## Probable tubulin--tyrosine ligase C12B10.04 (SPAC12B10.04) in Schizosaccharomyces pombe

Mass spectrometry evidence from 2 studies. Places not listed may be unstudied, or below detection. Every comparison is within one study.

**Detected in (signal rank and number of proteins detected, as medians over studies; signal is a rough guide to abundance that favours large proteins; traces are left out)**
- cultured cells — no. 2300 of 3600 (1 study)

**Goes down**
- Schizosaccharomyces pombe whole-cell lysates | phosphate-free medium for 8 h vs before starvation | 1.7×
- Schizosaccharomyces pombe whole-cell lysates | phosphate-free medium for 12 h vs before starvation | 1.8×
- Schizosaccharomyces pombe whole-cell lysates | phosphate-free medium for 24 h vs before starvation | 1.7×